# Hordeum vulgare A0A287SPG0 (S5 DRBM domain-containing protein)

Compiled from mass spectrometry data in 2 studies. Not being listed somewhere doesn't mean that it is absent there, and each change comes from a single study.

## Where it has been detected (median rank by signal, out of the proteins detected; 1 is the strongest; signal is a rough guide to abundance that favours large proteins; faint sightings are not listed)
- root tip | no. 150 of 3900 (1 study)
- root | no. 240 of 1900 (1 study)
- shoot | no. 240 of 1800 (1 study)

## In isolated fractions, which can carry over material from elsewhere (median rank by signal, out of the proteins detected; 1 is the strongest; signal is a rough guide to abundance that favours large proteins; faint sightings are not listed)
- root tip, chromosome-depleted fraction | no. 54 of 4200 (1 study)
- root tip, chromosomes | no. 140 of 3400 (1 study)